# IP5P3 Type IV inositol polyphosphate 5-phosphatase 3 in Arabidopsis thaliana [Q8H0Z6]

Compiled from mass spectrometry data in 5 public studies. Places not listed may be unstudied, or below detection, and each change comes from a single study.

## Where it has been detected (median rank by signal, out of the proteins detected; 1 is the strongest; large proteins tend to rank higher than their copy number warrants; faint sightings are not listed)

seedling  #3300 of 4900 (3 studies, 3000 to 4100)

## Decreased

Arabidopsis thaliana Col-0 plants; nitrogen starvation vs control with nitrogen: 2.7x (n=4)
Arabidopsis thaliana plants; nitrogen starvation vs control with nitrogen, in atg5 knockout: 2.4x (n=4)
Arabidopsis thaliana plants; nitrogen starvation vs control with nitrogen, in atg7 knockout: 2x (n=4)
Arabidopsis thaliana plants; nitrogen starvation vs control with nitrogen, in atg8 nine-gene mutant: 2.1x (n=4)

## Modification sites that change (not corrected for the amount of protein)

S210 and/or S214 phosphorylation (Q8H0Z6): Arabidopsis thaliana suspension cell cultures; phosphate vs phosphate-starved: 2.8x lower (n=4)
S210 and/or S214 phosphorylation (Q8H0Z6): Arabidopsis thaliana suspension cell cultures; phosphate vs phosphite: 5.9x lower (n=3)